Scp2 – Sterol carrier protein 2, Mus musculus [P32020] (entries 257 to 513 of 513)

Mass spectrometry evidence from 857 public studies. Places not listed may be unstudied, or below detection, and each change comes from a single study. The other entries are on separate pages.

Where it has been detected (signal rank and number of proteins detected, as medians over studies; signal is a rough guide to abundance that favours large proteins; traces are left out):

* striatum [no. 1400 of 5400 (8 studies, middle half 1000 to 1600)]
* oocytes [no. 830 of 2000 (6 studies, 380 to 1300)]
* dorsal root ganglion macrophages [no. 800 of 1900 (1 study)]
* immortalized macrophages [no. 1100 of 3400 (2 studies, 1000 to 1200)]
* feces (microbial community with Mus musculus) [no. 520 of 750 (1 study)]
* somites [no. 1600 of 7500 (1 study)]
* neural stem cells [no. 1100 of 3600 (4 studies, 610 to 2100)]
* synovial fluid [no. 840 of 2000 (1 study)]
* activated T cells [no. 910 of 2300 (1 study)]
* superior mesenteric artery [no. 940 of 2400 (1 study)]
* spinal cord neural stem cells [no. 1400 of 5400 (1 study)]
* preMegE bone marrow progenitors [no. 1300 of 4200 (1 study)]
* hippocampus [no. 1300 of 4300 (40 studies, middle half 1000 to 1700)]
* prefrontal cortex [no. 1500 of 5600 (4 studies, 1200 to 2200)]
* tibialis anterior muscle [no. 890 of 2000 (3 studies, 800 to 1200)]
* cortical projection neurons [no. 760 of 1400 (1 study)]
* mIMCD-3 cells [no. 1400 of 5100 (2 studies, 1000 to 1800)]
* posterior presomitic mesoderm [no. 1700 of 7400 (1 study)]
* peritoneal mast cells [no. 1400 of 4700 (1 study)]
* retinal progenitor cells [no. 1400 of 4700 (1 study)]
* RIL-175 cells [no. 910 of 1900 (1 study)]
* anterior presomitic mesoderm [no. 1800 of 7500 (1 study)]
* 3T3-L1 adipocytes [no. 1100 of 3000 (1 study)]
* pre-B cells [no. 1200 of 3000 (2 studies, 640 to 1700)]
* MPC3 cells [no. 1100 of 2500 (1 study)]
* splenic CD4+ T cells [no. 890 of 1700 (1 study)]
* embryonic stem cells [no. 1500 of 5000 (24 studies, middle half 1300 to 1900)]
* naive CD4+ T cells [no. 1200 of 3100 (1 study)]
* dentate gyrus granule cell layer [no. 1400 of 3700 (1 study)]
* hippocampal CA pyramidal cell layer [no. 1400 of 3800 (1 study)]
* muscle stem cells [no. 1700 of 5900 (2 studies, 1600 to 1900)]
* neural progenitor cells [no. 1100 of 2400 (3 studies, 650 to 1500)]
* Hepa 1-6 cells [no. 1800 of 6100 (2 studies, 1400 to 2200)]
* gastruloids [no. 1600 of 5000 (1 study)]
* lymph node fibroblastic reticular cells [no. 1200 of 2800 (1 study)]
* lymph node T cells [no. 2000 of 7000 (1 study)]
* forebrain excitatory neurons [no. 1600 of 4700 (1 study)]
* mammary xenograft tumor (Homo sapiens with Mus musculus) [no. 2200 of 8100 (1 study)]
* small cell lung cancer cells [no. 1800 of 5700 (1 study)]
* motor cortex [no. 1100 of 2100 (1 study)]
* tail tendon [no. 1200 of 2300 (1 study)]
* CLU177 cells [no. 1600 of 4100 (1 study)]
* liver endothelial cells [no. 1600 of 4100 (1 study)]
* ML-1 cells [no. 2100 of 7000 (1 study)]
* ventral mesencephalon [no. 980 of 1500 (1 study)]
* cardiac outflow tract [no. 2000 of 6200 (1 study)]
* lung adenocarcinoma cells [no. 1900 of 5500 (1 study)]
* medial forebrain bundle [no. 1000 of 1500 (1 study)]
* glomerular endothelial cells [no. 1700 of 4000 (1 study)]
* aortic arch [no. 1200 of 1900 (2 studies, 1100 to 1300)]
* tenocytes [no. 2200 of 6200 (1 study)]
* saliva [no. 1500 of 2700 (1 study)]
* Pfa1 cells [no. 1800 of 4100 (1 study)]
* T-cell blasts [no. 1800 of 4100 (1 study)]
* NSC-34 cells [no. 2300 of 6300 (1 study)]
* cecal contents (microbial community with Mus musculus) [no. 1200 of 1800 (1 study)]
* Pfa1 embryonic fibroblasts [no. 1500 of 2800 (1 study)]
* mesangial cells [no. 1800 of 3500 (1 study)]
* midbrain [no. 2200 of 5100 (1 study)]
* triceps brachii muscle [no. 1400 of 2000 (1 study)]
* cortical thymic epithelial cells [no. 1700 of 2900 (1 study)]
* lens fiber cells [no. 1500 of 2300 (1 study)]
* forepaw [no. 1900 of 3500 (1 study)]
* fetal liver HSPCs [no. 2100 of 3800 (1 study)]
* round spermatids [no. 2700 of 6100 (2 studies, 2600 to 2800)]
* pancreatic cancer organoids [no. 2800 of 5100 (1 study)]
* MH22a cells [no. 3300 of 6300 (1 study)]
* nucleus accumbens [no. 3200 of 5400 (1 study)]
* cultured hippocampal neurons [no. 3100 of 4400 (1 study)]
* hippocampal graft (Homo sapiens with Mus musculus) [no. 5000 of 7600 (1 study)]

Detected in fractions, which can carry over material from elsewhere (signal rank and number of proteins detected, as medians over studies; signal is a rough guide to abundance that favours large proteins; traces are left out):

* liver, nuclear extract [no. 11 of 6500 (1 study)]
* liver, mitochondria [no. 9 of 1600 (9 studies, middle half 3 to 15)]
* kidney, nuclear extract [no. 28 of 7200 (1 study)]
* liver, extracellular matrix [no. 29 of 2800 (1 study)]
* bone marrow, membranes [no. 58 of 8500 (1 study)]
* primary hepatocytes, insoluble fraction [no. 33 of 2200 (1 study)]
* liver, membranes [no. 47 of 3500 (1 study)]
* mesothelial cells, membranes [no. 66 of 6000 (1 study)]
* liver, cytoplasm [no. 94 of 6600 (1 study)]
* liver, post-nuclear supernatant [no. 86 of 3800 (1 study)]
* gonadal white adipocytes, culture medium [no. 120 of 6900 (1 study)]
* liver, extracellular vesicles [no. 55 of 1400 (1 study)]
* primary hepatocytes, culture medium [no. 130 of 2900 (1 study)]
* small intestinal epithelial cells, membranes [no. 200 of 6400 (1 study)]
* lung, nuclear extract [no. 290 of 7400 (1 study)]
* splenic dendritic cells, intracellular compartment [no. 130 of 1500 (1 study)]
* bone marrow-derived macrophages, phagosomes [no. 170 of 2100 (1 study)]
* MH-S cells, extracellular vesicles [no. 250 of 4300 (1 study)]
* kidney, mitochondria [no. 150 of 1100 (2 studies, 15 to 290)]
* liver, nucleus [no. 240 of 2800 (1 study)]
* hepatic stellate cells, membranes [no. 310 of 3900 (1 study)]
* heart, decellularized extracellular matrix [no. 260 of 2600 (1 study)]
* GT1-7 cells, mitochondria [no. 320 of 3400 (1 study)]
* brown adipose tissue, mitochondria [no. 190 of 1100 (6 studies, 100 to 380)]
* RAW264.7 cells, phagosomes [no. 310 of 2800 (1 study)]
* brown adipocytes, mitochondria [no. 340 of 3200 (1 study)]
* heart, mitochondria [no. 220 of 1300 (8 studies, middle half 140 to 260)]
* heart, membranes [no. 380 of 3800 (2 studies, 340 to 420)]
* intestinal organoids, mitochondria [no. 340 of 2700 (1 study)]
* J774 macrophages, light membranes [no. 380 of 3100 (1 study)]
* GT1-7 cells, light organelle pellet [no. 420 of 3500 (1 study)]
* kidney, extracted fraction [no. 340 of 2300 (1 study)]
* inferior colliculus, synaptosome-enriched P2 fraction [no. 500 of 4700 (1 study)]
* frontal cortex, synaptosomes [no. 420 of 3000 (1 study)]
* striatum, synaptosomes [no. 690 of 7800 (1 study)]
* lung, soluble fraction [no. 360 of 1900 (1 study)]
* lung, insoluble fraction [no. 370 of 2000 (1 study)]
* heart left ventricle, soluble fraction [no. 590 of 3800 (1 study)]
* gastrocnemius muscle, soluble fraction [no. 630 of 4300 (1 study)]
* brain, synaptoneurosomes [no. 660 of 4300 (1 study)]
* brain microvessels, microvascular fragments [no. 980 of 9100 (1 study)]
* adipocytes, extracellular vesicles [no. 440 of 1800 (1 study)]
* Engelbreth-Holm-Swarm sarcoma, extracellular matrix [no. 430 of 1600 (1 study)]
* cerebral cortex, synaptoneurosomes [no. 1000 of 8600 (1 study)]
* mesothelial cells, cytosol [no. 730 of 4200 (1 study)]
* primary myoblasts, cytoplasm [no. 720 of 3800 (1 study)]
* cortical neurons, membranes [no. 520 of 1900 (1 study)]
* iKras PDAC cells, OOPS organic phase [no. 660 of 2600 (1 study)]
* lung, integral membranes [no. 640 of 2200 (1 study)]
* retina photoreceptor segments, photoreceptor segments [no. 780 of 3000 (1 study)]
* brain endothelial cells, extracellular vesicles [no. 1000 of 4900 (1 study)]
* brain, synaptic vesicles [no. 850 of 3100 (1 study)]
* hippocampus, synaptosomes [no. 980 of 4000 (4 studies, 660 to 2100)]
* embryonic fibroblasts, membranes [no. 940 of 3700 (1 study)]
* brain, mitochondria [no. 860 of 3100 (1 study)]
* brain, nucleus [no. 860 of 3100 (1 study)]
* small intestinal epithelial cells, cytosol [no. 1100 of 4900 (1 study)]
* retina outer nuclear layer, outer nuclear layer [no. 940 of 3200 (1 study)]
* brain, membranes [no. 1200 of 3900 (3 studies, 980 to 1400)]
* bone marrow neutrophils, neutrophil extracellular traps [no. 1400 of 4600 (1 study)]
* bone marrow, cytoplasm [no. 1900 of 7300 (1 study)]
* C2C12 cells, cytoplasm [no. 2000 of 6900 (1 study)]
* cerebral cortex, synaptosomes [no. 2300 of 8100 (1 study)]

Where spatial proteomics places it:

* peroxisome [E14TG2a cells]

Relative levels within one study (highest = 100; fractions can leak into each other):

* liver mitochondria 100, kidney mitochondria 14, heart mitochondria 3, brown adipose tissue mitochondria 2
* metaphase II oocytes 100, 8-cell embryo 99, 1-cell embryo 90, 2-cell embryo 83, down to blastocyst 22
* left ventricle 100, right ventricle 98, left atrium 42, right atrium 34
* liver 100, kidney 43, skeletal muscle 38, heart 28, down to cerebellum 22
* liver 100, kidney 10, brain 7
* kidney 100, lung 83, spleen 19, thymus 15
* liver 100, kidney 46, brain 10
* liver 100, kidney 32, gonadal adipose tissue 28, subcutaneous white adipose tissue 26, down to brain 3
* sciatic nerve 100, dorsal root ganglion 74, dorsal spinal cord 64, paw skin 37
* fractions of 4T1 cells: 2800 g pellet 100, blebbisomes 78, motile vesicles 46, large extracellular vesicles 44, down to small extracellular vesicles 4

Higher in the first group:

* trametinib plus nintedanib (3 days) vs untreated [secreted proteins in concentrated culture supernatant of mouse 9091 pancreatic cancer cells]: 3.6-fold (n=3)
* trametinib plus nintedanib (7 days) vs untreated [secreted proteins in concentrated culture supernatant of mouse 9091 pancreatic cancer cells]: 3-fold (n=3)
* obese vs lean mice, SEC-isolated AdEVs [adipocyte-derived extracellular vesicles from epididymal white adipose tissue of male C57BL/6J mice, isolated by size-exclusion chromatography]: 2.3-fold (n=4)
* angiotensin II infusion vs saline [aorta segments of adult male Apoe-/- mice]: 1.5-fold (n=48)
* TLR9 ligand added vs none, in wild-type B cells stimulated with anti-IgM and anti-CD40 [splenic CD23+ B cells from mice, purified and stimulated in vitro]: 1.5-fold (n=4)
* TLR9 ligand added vs none, in Rock1 knockout B cells stimulated with anti-IgM and anti-CD40 [splenic CD23+ B cells from mice, purified and stimulated in vitro]: 1.4-fold (n=4)
* quizartinib (24 h) vs untreated [mouse Ba/F3 cells expressing FLT3-ITD with the insertion in the juxtamembrane domain]: 1.6-fold (n=4)
* CPT1 inhibitor vs none, both under mTOR inhibitor for 2 days [single pre-implantation mouse embryos]: 1.6-fold (n=5)
* CPT1 inhibitor vs none, both under mTOR inhibitor for 5 days [single pre-implantation mouse embryos]: 2.2-fold (n=4)
* cold (6 °C) for 24 h vs thermoneutrality (30 °C) [crude mitochondrial fraction from brown adipose tissue of adult mice]: 1.9-fold (n=3)
* cold (6 °C) for 3 days vs thermoneutrality (30 °C) [crude mitochondrial fraction from brown adipose tissue of adult mice]: 2.8-fold (n=3)
* cold (6 °C) for 7 days vs thermoneutrality (30 °C) [crude mitochondrial fraction from brown adipose tissue of adult mice]: 3.2-fold (n=3)
* Emc3 knockout vs floxed control [brown adipose tissue of mice]: 2-fold (n=3)
* 24 h starvation vs untreated [cultured Kras-driven mouse cancer cells (PMXS vector control line)]: 1.3-fold (n=3)
* PD184352 (2 uM) vs no inhibitor, both GP33-stimulated for 24 h [CD8 T cells sorted from lymph nodes of P14 TCR-transgenic mice after in vitro peptide stimulation]: 1.9-fold (n=3)
* wild-type C. rodentium-attached cells (6 dpi) vs uninfected [EpCAM+ colonic epithelial cells sorted from distal colon of C57BL/6 mice]: 1.3-fold (n=3)
* CRM12 C. rodentium-attached cells (6 dpi) vs uninfected [EpCAM+ colonic epithelial cells sorted from distal colon of C57BL/6 mice]: 1.5-fold (n=3)
* CYLD-deficient vs wild-type, day 3 of reprogramming [mouse embryonic fibroblasts and early iPSC colonies during reprogramming with Yamanaka factors]: 1.8-fold (n=3)
* CYLD-deficient vs wild-type, day 4 of reprogramming [mouse embryonic fibroblasts and early iPSC colonies during reprogramming with Yamanaka factors]: 1.6-fold (n=3)
* fish-oil omega-3 diet vs control high-fat diet, in wild type [gastrocnemius muscle of adult male mice]: 1.5-fold (n=4)
* fish-oil omega-3 diet vs control high-fat diet, in muscle-specific Taz knockout [gastrocnemius muscle of adult male mice]: 1.5-fold (n=5)
* COX10 knockout vs wild type [gastrocnemius muscle of adult male mice]: 1.9-fold (n=3)
* day 4 neutrophils vs day 0 progenitors, control cells [neutrophils differentiated from mouse Hoxb8 cells for 4 days vs mouse Hoxb8 cell-derived progenitors, before differentiation]: 2.5-fold (n=3)
* wild-type Citrobacter rodentium infection vs uninfected [intestinal epithelial cells isolated from the colon of mice]: 1.3-fold (n=2)
* differentiated enterocyte-like state (Wnt inhibition with IWP-2) vs crypt-like state (Wnt stimulation with CHIR99021) [mini-gut organoids grown from mouse Lgr5+ intestinal stem cells in Matrigel]: 3.8-fold (n=3)
* differentiated (Wnt inhibition, IWP-2) vs crypt-like (Wnt stimulation, CHIR99021) [mini-gut organoids grown in Matrigel from mouse Lgr5+ intestinal stem cells]: 3.7-fold (n=3)
* AEP knockout vs wild type [kidney lysosomal fractions of mice]: 3.4-fold (n=3)
* 4 weeks vs 1 week of age [kidney of C57BL/6J mice]: 2.8-fold (n=10)
* high-fat diet and L-NAME vs standard chow diet [left ventricle of adult mice]: 1.8-fold (n=5)
* NPLC0393 vs no NPLC0393, both with CCl4 [liver of male C57BL/6 mice]: 1.5-fold (n=3)
* HPRT1 DsiRNA lipid nanoparticles vs no lipid nanoparticles, LDLR knockout [liver of mice]: 1.6-fold (n=3)
* high-fat diet vs normal chow diet [liver of adult male C57BL/6J mice]: 1.7-fold (n=2)
* lanifibranor (30 mg/kg, 21 days) vs vehicle [liver of female Lal-/- (lysosomal acid lipase-deficient) mice]: 1.8-fold (n=4)
* IgE and IL-4 vs untreated [cultured primary mouse mast cells]: 1.5-fold (n=4)
* anoxia vs normoxia, both in soft collagen matrix [NIH 3T3 mouse fibroblasts embedded in 3D collagen type I matrices]: 1.5-fold (n=3)
* postnatal day 5 vs day 2 [oocytes isolated from mouse ovaries]: 3.3-fold (n=6)
* postnatal day 15 vs day 10 [oocytes isolated from mouse ovaries]: 1.6-fold (n=6)
* 24 h 2D culture of primary hepatocytes vs whole liver [primary hepatocytes isolated from liver of adult male C57BL/6NTac mice and 2D-cultured vs liver of adult male C57BL/6NTac mice]: 1.7-fold (n=8)
* round spermatids vs late diplotene spermatocytes [sorted male germ cells from mouse testis]: 3.2-fold (n=3)
* dietary restriction vs ad libitum feeding [small intestinal crypts of young mice]: 1.7-fold (n=4)
* high-fat diet in low responders vs control diet [subcutaneous white adipose tissue of adult male C57BL/6 mice]: 1.6-fold (n=5)
* cold (5 °C) vs thermoneutral (30 °C), 3 weeks [subcutaneous white adipose tissue of male C57BL/6J mice]: 1.7-fold (n=5)
* smooth muscle-specific LRP1 knockout vs wild type [superior mesenteric artery of 14-week-old mice]: 2-fold (n=4)
* Mov10l1 conditional knockout vs littermate control [testes of adult mice]: 1.6-fold (n=5)

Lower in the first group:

* blastocyst vs full-grown oocyte [blastocysts from C57BL/6J female x PWK/PhJ male mice, cultured in vitro from 8-cell embryos vs full-grown oocytes of C57BL/6J female mice]: 2-fold (n=2)
* Compound 27 Elovl1 inhibitor (5 days) vs vehicle [cytoplasmic fraction of bone marrow cells from INR leukemic mice co-cultured with bone marrow endothelial cells]: 1.7-fold (n=3)
* Compound 27 Elovl1 inhibitor (7 days) vs vehicle [membrane fraction of bone marrow cells from INR leukemic mice co-cultured with bone marrow endothelial cells]: 4.6-fold (n=3)
* Pex2 knockout vs control [brainstem of 10-day-old mice]: 4.9-fold (n=5)
* FOXK1 overexpression vs empty vector, both activated with CD3/CD28 for 24 h [primary CD4+ T cells from mice transduced with a Foxk1 vector vs primary CD4+ T cells from mice transduced with an empty vector]: 1.8-fold (n=4)
* FOXK1 overexpression vs empty vector, both activated with CD3/CD28 for 48 h [primary CD4+ T cells from mice transduced with a Foxk1 vector vs primary CD4+ T cells from mice transduced with an empty vector]: 1.8-fold (n=4)
* CD3/CD28 activation for 48 h vs non-stimulated, empty vector [primary CD4+ T cells from mice transduced with an empty vector]: 1.8-fold (n=4)
* CD3/CD28 stimulation for 48 h vs not stimulated, Foxk1 knockout [CD8+ T cells from wild-type mice]: 2.6-fold (n=4)
* Pex2 knockout vs control [cerebellum of 10-day-old mice]: 4.2-fold (n=5)
* Pex2 knockout vs control [cerebral cortex of 10-day-old mice]: 3.6-fold (n=5)
* DSS colitis day 10 vs healthy [decellularized extracellular matrix of colon from mice]: 5.7-fold (n=5)
* Usp30 knockout vs wild type, IL-2 maintained [in vitro activated cytotoxic T lymphocytes from mouse, maintained in IL-2]: 1.7-fold (n=4)
* Usp30 knockout vs wild type, both restimulated with anti-CD3 for 4.5 h [in vitro activated cytotoxic T lymphocytes from mouse, maintained in IL-2]: 1.6-fold (n=4)
* Usp30 knockout vs wild type, both restimulated with anti-CD3 for 4.5 h plus cycloheximide [in vitro activated cytotoxic T lymphocytes from mouse, maintained in IL-2]: 1.8-fold (n=4)
* 8 weeks high-fat diet vs 8 weeks regular chow [epididymal visceral white adipose tissue of mice]: 2.4-fold (n=5)
* 4 weeks high-fat diet then 4 weeks chow vs 8 weeks regular chow [epididymal visceral white adipose tissue of mice]: 2.7-fold (n=5)
* 72 h vs 0 h [mouse embryonic stem cell-derived gastruloids]: 1.6-fold (n=3)
* medium from Atg7 knockout adipocytes vs medium from wild type adipocytes, both on high-fat diet [medium conditioned for 24 h by gonadal white adipose tissue adipocytes from high-fat-diet-fed mice]: 1.8-fold (n=4)
* Ssbp1 knockout vs control [ultrapure mitochondria isolated from hearts of 17-week-old mice]: 3.3-fold (n=5)
* Polrmt knockout vs control [Percoll-purified mitochondria from hearts of mice]: 1.6-fold (n=9)
* Lrpprc knockout vs control at 7 weeks of age [Percoll-purified mitochondria from hearts of mice]: 1.6-fold (n=4)
* LPS (24 h) vs untreated, in wild type cells [immortalized adult-derived mouse microglial (IMG) cells]: 1.6-fold (n=3)
* unilateral ureteral obstruction vs sham operation [kidney of adult mice]: 6.8-fold (n=5)
* postnatal day 30 vs postnatal day 1, wild type [whole lenses of postnatal day 30 C57BL/6J mice vs whole lenses of postnatal day 1 C57BL/6J mice]: 1.4-fold (n=3)
* DEN-induced tumor vs saline-treated liver [mitochondria isolated from liver of adult C3H/HeJ mice]: 2.2-fold (n=8)
* hepatocyte-specific HyD-LIR-Venus expression (Alb-Cre) vs HyD-LIR flox/flox control without Cre [livers of 5-week-old HyD-LIR flox/flox mice]: 1.8-fold
* Apc/Smad4 intestinal cancer cachexia vs wild-type littermates, males [liver of C57BL/6N-background mice]: 1.6-fold (n=2)
* SEKI melanoma xenograft cachexia vs tumour-free controls, females [liver of BALB/c nude mice]: 1.4-fold (n=2)
* SEKI melanoma xenograft cachexia vs tumour-free controls, males [liver of BALB/c nude mice]: 1.9-fold (n=2)
* CCl4 vs olive oil control [liver of male C57BL/6 mice]: 1.6-fold (n=3)
* MYC-driven hepatocellular carcinoma (MYC on) vs normal liver (MYC off) [liver of LAP-tTA/tetO-MYC mice]: 32-fold (n=9)
* hepatocyte Tsc1 knockout with RagA GTP vs wild type [livers of adult female mice after 24 h fasting]: 1.7-fold (n=4)
* liver-specific Lonp1 knockout vs wild type [liver of mice]: 2.6-fold (n=3)
* C26 tumour-bearing cachexia vs PBS control, both vehicle-treated [liver of adult male CD2F1 mice]: 2.3-fold (n=4)
* MARCH1 overexpression vs control vector [cell-surface proteins captured from mouse M1 myeloid leukemia cells]: 1.5-fold (n=5)
* 4F mini-oocytes (day 21) vs in vivo fully grown oocytes [oocyte-like cells (mini-oocytes) induced in culture from mouse embryonic stem cells vs fully grown oocytes collected from ovaries of mice]: 3.6-fold (n=3)
* 8F mini-oocytes (day 21) vs in vivo fully grown oocytes [oocyte-like cells (mini-oocytes) induced in culture from mouse embryonic stem cells vs fully grown oocytes collected from ovaries of mice]: 3.6-fold (n=3)
* 24 h activation with anti-CD3/CD28 vs resting, young mice [naive CD4+ T cells purified from spleens of mice]: 1.6-fold (n=3)
* valinomycin vs vehicle [mouse NIH-3T3 fibroblasts]: 1.7-fold (n=3)
* cycloheximide vs control [mouse NIH/3T3 fibroblasts]: 2.2-fold (n=4)

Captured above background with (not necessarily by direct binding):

* TRF2 ChIP vs IgG ChIP [ChIP pull-downs of crosslinked chromatin from mouse R1E embryonic stem cells]: quantified only in TRF2 ChIP (n=4)
* hydroxylamine-treated vs no-hydroxylamine control, untreated cells [acyl-biotin exchange pull-downs from immortalized mouse bone marrow-derived macrophages]: 2.7-fold (n=3)
* FLAG-Egr1-uORF pull-down vs NIF control pull-down, without cLTP [anti-FLAG pull-downs from cultured mouse primary neurons]: 4.8-fold (n=3)
* FLAG-Egr1-uORF pull-down vs NIF control pull-down, with 1 h cLTP [anti-FLAG pull-downs from cultured mouse primary neurons]: 5.1-fold (n=3)
* CHD1 antibody pull-down vs IgG control pull-down [anti-CHD1 pull-downs of crosslinked chromatin from mouse prostate adenocarcinoma epithelial cells vs anti-IgG pull-downs of crosslinked chromatin from mouse prostate adenocarcinoma epithelial cells]: quantified only in CHD1 RIME (n=2)

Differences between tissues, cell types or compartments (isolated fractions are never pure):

* MoVes vs small EVs [extracellular vesicles from mouse 4T1 breast cancer cells]: 11-fold higher (n=3)
* distal vs proximal colon epithelium [Mus musculus]: 1.9-fold lower (n=4)
* heart vs skeletal muscle mitochondria, fed [Mus musculus mitochondria]: 3.5-fold higher (n=5)
* heart vs skeletal muscle [Mus musculus]: 1.4-fold lower (n=4)
* kidney vs liver [Mus musculus mitochondria]: 5.4-fold lower (n=5)
* kidney vs brain [Mus musculus]: 4.3-fold higher (n=2)
* kidney vs liver, ZT4 [Mus musculus nuclear extract]: 1.7-fold lower (n=3)
* kidney vs liver, ZT10 [Mus musculus nuclear extract]: 3.7-fold lower (n=3)
* left atrium vs left ventricle [heart tissue of mice]: 2.1-fold lower (n=3)
* Lgr5-high cells vs Lgr5-low cells [Mus musculus]: 2.3-fold lower (n=12)
* liver vs heart [Mus musculus mitochondria]: 39-fold higher (n=5)
* liver vs kidney [Mus musculus]: 2.1-fold higher (n=4)
* liver vs brain [Mus musculus]: 15-fold higher (n=2)
* pericentric heterochromatin vs whole nuclei, liver [Mus musculus liver]: quantified only in liver nuclei (n=3)
* liver vs brain [Mus musculus]: 9.5-fold higher (n=2)
* lung vs liver [Mus musculus membranes]: 48-fold lower (n=3)
* lung vs liver, ZT7 [Mus musculus nuclear extract]: 10-fold lower (n=3)
* lung vs liver, ZT10 [Mus musculus nuclear extract]: 14-fold lower (n=3)
* sorted mast cells vs total peritoneal exudate cells [Mus musculus]: 1.8-fold lower (n=6)
* right atrium vs right ventricle [heart tissue of mice]: 2.7-fold lower (n=3)
* epithelial cell-enriched fraction vs whole jejunum tissue [Mus musculus]: 3.5-fold higher (n=9)
* TIS vs parental cell lysate [Mus musculus T-cell blasts]: 5.8-fold lower (n=3)
* exosomes vs parental cell lysate [Mus musculus T-cell blasts]: quantified only in CD8 T cells (n=3)

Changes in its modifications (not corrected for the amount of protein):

* S8 phosphorylation (P32020): long-acting glucagon analogue vs vehicle, chow diet [liver of mice]: 1.7-fold lower (n=4)